Gallus gallus UBA52 (Ubiquitin-ribosomal protein eL40 fusion protein)

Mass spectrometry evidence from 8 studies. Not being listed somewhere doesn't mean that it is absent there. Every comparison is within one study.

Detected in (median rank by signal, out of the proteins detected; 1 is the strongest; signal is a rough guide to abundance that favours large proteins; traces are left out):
chondrogenic micromass culture	no. 230 of 5900 (1 study)
DT40 cells	no. 350 of 5100 (2 studies, 260 to 450)
midbrain	no. 1300 of 5800 (1 study)
breast muscle	no. 600 of 1300 (1 study)
bursa of Fabricius (Gallus gallus with Reticuloendotheliosis virus)	no. 1300 of 5600 (1 study)
liver	no. 1700 of 5300 (1 study)
brain	no. 3100 of 6300 (1 study)

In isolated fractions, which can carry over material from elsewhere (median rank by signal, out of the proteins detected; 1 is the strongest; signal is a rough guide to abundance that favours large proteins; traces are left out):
DT40 cells, chromatin	no. 260 of 4200 (1 study)